## Chlorocebus sabaeus LONP1 (Lon protease homolog, mitochondrial)

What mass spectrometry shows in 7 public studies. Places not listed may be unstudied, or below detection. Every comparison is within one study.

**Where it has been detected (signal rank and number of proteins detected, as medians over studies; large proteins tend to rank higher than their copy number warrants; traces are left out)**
Vero E6 cells; no. 160 of 5100 (2 studies, 72 to 250)
Vero E6 cells (Chlorocebus sabaeus with Severe acute respiratory syndrome coronavirus 2); no. 230 of 2900 (6 studies, 65 to 410)
COS-7 cells; no. 390 of 7900 (1 study)